Elongation factor 1-alpha (VIT_06s0004g03240), Vitis vinifera

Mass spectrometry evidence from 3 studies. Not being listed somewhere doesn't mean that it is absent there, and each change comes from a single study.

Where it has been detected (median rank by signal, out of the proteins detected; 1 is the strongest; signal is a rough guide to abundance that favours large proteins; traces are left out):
• leaf petiole (Vitis vinifera with Grapevine red blotch virus) — rank 37 of 4000 (1 study)
• leaf petiole — rank 69 of 3900 (1 study)
• young leaf (Vitis vinifera with Grapevine red blotch virus) — rank 73 of 2400 (1 study)
• berry skin (Vitis vinifera with Vitis berlandieri with Vitis riparia) — rank 48 of 1000 (1 study)
• young leaf — rank 76 of 2400 (1 study)
• berry skin — rank 63 of 1000 (1 study)
• leaf (Vitis vinifera with Grapevine red blotch virus) — rank 160 of 3000 (1 study)
• leaf — rank 200 of 2900 (1 study)
• berry skin (Vitis vinifera with Vitis labrusca) — rank 270 of 820 (1 study)

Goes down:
• veraison vs pre-veraison [berry mesocarp of Niagara Rosada grapevine]: 1.5-fold (n=3)
• post-veraison vs pre-veraison [berry mesocarp of Niagara Rosada grapevine]: 2.2-fold (n=3)